Schizosaccharomyces pombe rpl1702 Large ribosomal subunit protein uL22B

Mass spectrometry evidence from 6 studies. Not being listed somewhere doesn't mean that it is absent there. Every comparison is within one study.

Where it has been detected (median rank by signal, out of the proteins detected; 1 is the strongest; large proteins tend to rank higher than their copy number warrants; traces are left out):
cultured cells — rank 170 of 2400 (3 studies, 57 to 360)

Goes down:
phosphate-free medium for 4 h vs before starvation — Schizosaccharomyces pombe whole-cell lysates — 1.3x
phosphate-free medium for 8 h vs before starvation — Schizosaccharomyces pombe whole-cell lysates — 2.4x
phosphate-free medium for 12 h vs before starvation — Schizosaccharomyces pombe whole-cell lysates — 3.1x
phosphate-free medium for 24 h vs before starvation — Schizosaccharomyces pombe whole-cell lysates — 4.1x

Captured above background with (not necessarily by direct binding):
Hap2-GFP pull-down vs untagged control — anti-GFP pull-downs from fission yeast cells — 2.1x (n=3)
Bin3-Protein A pull-down vs untagged control pull-down — Protein A pull-downs from Schizosaccharomyces pombe cells — quantified only in Bin3 bait (n=2)